Saccharomyces cerevisiae TAF7, Transcription initiation factor TFIID subunit 7

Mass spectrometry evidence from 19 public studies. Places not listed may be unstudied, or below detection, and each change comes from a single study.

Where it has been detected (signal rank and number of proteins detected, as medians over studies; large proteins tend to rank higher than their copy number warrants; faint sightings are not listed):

- cultured cells [no. 2200 of 3700 (15 studies, middle half 1700 to 2500)]

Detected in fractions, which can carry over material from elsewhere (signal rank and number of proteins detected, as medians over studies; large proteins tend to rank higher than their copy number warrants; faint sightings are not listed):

- cultured cells, chromatin [no. 380 of 4300 (2 studies, 340 to 420)]

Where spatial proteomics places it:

- nucleus [yeast cells]

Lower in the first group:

- chromatin fraction of alpha-factor G1-arrested Saccharomyces cerevisiae cells | Zeocin vs untreated, in wild-type cells | 2.8x (n=3)
- clarified lysate of Saccharomyces cerevisiae BY4742 cells from log-phase culture | desiccated and rehydrated soluble fraction vs total lysate | 1.5x (n=3)

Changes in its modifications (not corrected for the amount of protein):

- S325 phosphorylation (Q05021): Saccharomyces cerevisiae cells grown in SD medium | 8 days of starvation vs exponential growth, both untreated | 6.4x higher (n=3)
- S325 phosphorylation (Q05021): Saccharomyces cerevisiae BY4741 cells | starvation vs exponential growth | 3.9x higher (n=2)